# MG 22:1

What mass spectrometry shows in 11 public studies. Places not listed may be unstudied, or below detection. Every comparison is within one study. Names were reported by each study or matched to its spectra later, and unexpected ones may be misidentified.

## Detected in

- feces (Homo sapiens)  4 studies
- thyroid (Homo sapiens)  1 study
- frontal cortex (Homo sapiens)  1 study
- feces (Mus musculus)  1 study
- cecum (Mus musculus)  1 study
- cecum (Mus musculus with Bacteroides thetaiotaomicron)  1 study
- liver (Mus musculus)  1 study
- liver tumor (Mus musculus)  1 study
- cerebral cortex (Mus musculus)  1 study

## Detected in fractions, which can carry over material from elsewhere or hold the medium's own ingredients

- SH-SY5Y cells, endolysosomes (Homo sapiens)  1 study
- frontal cortex, extracellular vesicles (Homo sapiens)  1 study

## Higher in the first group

- feces of infants and young children; age 24 months vs birth: 9.8-fold (n=40)